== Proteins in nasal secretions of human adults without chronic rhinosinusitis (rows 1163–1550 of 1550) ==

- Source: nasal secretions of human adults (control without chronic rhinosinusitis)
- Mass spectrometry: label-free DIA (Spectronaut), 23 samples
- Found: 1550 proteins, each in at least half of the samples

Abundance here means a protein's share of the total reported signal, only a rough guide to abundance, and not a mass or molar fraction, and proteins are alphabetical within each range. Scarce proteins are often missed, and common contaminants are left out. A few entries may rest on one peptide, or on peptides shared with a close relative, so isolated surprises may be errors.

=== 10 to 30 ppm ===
- ABRACL
- ADD1
- ADIPOQ
- AGFG1
- AGL
- AIMP1
- ALAD
- ANP32E
- ANXA3
- ARF5
- ATP5F1A
- B4GALT1
- BDH2
- BID
- BIN2
- BPNT1
- BROX
- C1QC
- CA13
- CACYBP
- CAMSAP1
- CBX3
- CCT4
- CCT7
- CD44
- CD63
- CFHR3
- CHIT1
- CLINT1
- CLTA
- CLTB
- CNN3
- COA6
- COL28A1
- COPA
- COPZ1
- CORO1C
- CORO7
- CPQ
- CRABP2
- CRK
- CRYL1
- DAZAP1
- DCTPP1
- DPYD
- EHD1
- EIF3J
- ELOC
- ENSA
- EPS15L1
- FASN
- FERMT3
- FIS1
- GALNT3
- GCA
- GLA
- GMPPB
- GMPR2
- GNB1
- GNPDA2
- GUSB
- HDDC2
- HINT2
- HMGN1
- HNRNPUL1
- HP1BP3
- HSPG2
- HTRA1
- HUWE1
- IDI1
- IFI30
- IGFBP2
- IGFBP3
- IGFBP7
- IGHV1OR15-1
- IL1RAP
- IMPA2
- IRGQ
- KLK13
- KYNU
- LBP
- LMNB2
- LPA
- LYN
- LYNX1
- LZIC
- MAN1A1
- MANBA
- MARCKSL1
- MASP1
- MSRA
- MUC16
- MYH14
- NCF4
- NIF3L1
- NUDCD2
- NUDT3
- OSBP
- OSTF1
- PAICS
- PAK2
- PDCD5
- PDLIM5
- PFAS
- PFDN4
- PIR
- PITPNB
- PLEC
- PLS1
- POR
- PPA2
- PPCS
- PPIL1
- PPM1A
- PPP1R12A
- PPP4C
- PPP6R3
- PRCP
- PRKACA/PRKACB
- PSMB7
- PSMC2
- PSMC3
- PSMD1
- PSMD4
- PTPN6
- PTPRJ
- PTRHD1
- PUDP
- PYM1
- RAB1A
- RAB25
- RALB
- RBKS
- RCC2
- RP2
- RPL11
- RPLP0
- RUVBL1
- SAE1
- SCPEP1
- SEC16A
- SEC24B
- SEMG2
- SEPTIN7
- SHPK
- SIAE
- SLC38A10
- SMS
- SPTBN1
- SRM
- ST6GALNAC1
- STAT1
- STXBP2
- SUMF2
- TGFBI
- TIA1/TIAL1
- TRIM29
- TWF2
- UBA2
- UBA3
- UBE2G1
- USO1
- VARS1

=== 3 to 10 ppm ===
- ACBD3
- ACP2
- ACP3
- ACSS2
- ACYP1
- ADA2
- AHSP
- AK3
- AKR1C3
- AP1G1
- AP3B1
- APBB1IP
- APOBR
- APPL1
- ARL1
- ARMT1
- ATP6V1G1
- B3GNT7
- BAG1
- CAMK1D
- CD109
- CD9
- CEACAM8
- CFHR1
- CGREF1
- CHI3L1
- CLCA4
- COL6A1
- COPG1
- COPS5
- CPNE3
- CRNN
- DBH
- DCTN1
- DCUN1D1
- DCXR
- DDX17
- DECR1
- DSG3
- DYNC1LI2
- EFNA1
- EIF3B
- EIF3G
- EIF3I
- EIF4E
- EIF4G1
- EIF4G2
- ELAVL1
- EML4
- EPHX2
- EPRS1
- F11
- F13A1
- F13B
- FADD
- FAM114A1
- FARSA
- FCN3
- FLII
- FSTL1
- FUT6
- G3BP2
- GALNT7
- GARS1
- GATD1
- GBP1
- GGACT
- GP1BA
- GP2
- GPS1
- GPX4
- GUK1
- H1-0
- H6PD
- HGFAC
- HNRNPDL
- HNRNPH3
- HSP90AB4P
- IFI35
- IFT27
- IGFBP6
- IGLV10-54
- IGLV5-45
- IL16
- INPP1
- IPO5
- IPO7
- ITGAM
- JUP
- LAMTOR5
- LANCL1
- LANCL2
- LIMA1
- LRRC47
- LSM6
- LYPD3
- MAPK3
- MAVS
- MT2A/MT1E/MT1G/…
- NADK
- NBL1
- NCCRP1
- NEU1
- NMI
- NMT1
- NSF
- NT5C2
- NT5C3A
- NT5DC1
- OXR1
- PABPC4
- PCNP
- PDIA6
- PEBP4
- PHGDH
- PITPNA
- PLBD1
- PLBD2
- POLR2H
- PPIAL4A
- PPIH
- PPM1B
- PPME1
- PPP3R1
- PRKAR1A
- PROC
- PROM1
- PROZ
- PRRC1
- PSAT1
- PSMC4
- PSMD11
- PSMD12
- PSMD13
- PSMD14
- PSMD2
- PSMD3
- PSMD5
- PSMD6
- PSME3
- PSPH
- PTK7
- PTPRF
- PTPRZ1
- QARS1
- RAB10
- RAB8A
- RABIF
- RABL6
- RAPGEF6
- RCSD1
- RPA1
- RPL10A
- RPL4
- RPLP1
- RPS15A
- RPS16
- RPS18
- RPS2
- RPS3A
- RPS4X
- RPS8
- RPS9
- RWDD1
- S100A14
- SAR1A
- SEC31A
- SEPHS2
- SEPTIN2
- SEPTIN5
- SERBP1
- SERPINA10
- SGTA
- SH3GL1
- SH3GLB1
- SH3GLB2
- SHTN1
- SLC12A2
- SMPDL3A
- SNRPGP15/SNRPG
- SNX2
- SNX3
- SNX6
- SPAG9
- SRP14
- SYAP1
- TGOLN2
- THOP1
- THRAP3
- TNC
- TNPO1
- TPMT
- TRIM16
- TTC38
- U2AF2
- UBA6
- UBQLN2
- UBXN7
- UCHL5
- VASN
- VBP1
- VPS25
- VWA5A
- WDR44
- YARS1
- YKT6

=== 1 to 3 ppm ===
- APP
- ARFGAP3
- BPI
- DIP2B
- DPP4
- F10
- FAF1
- IGLC7
- IVL
- KIF5B
- OPTN
- PLCB2
- PPID
- S100A16
- SSH3
- TIGAR
- TRAFD1
- UBA5
- UBR1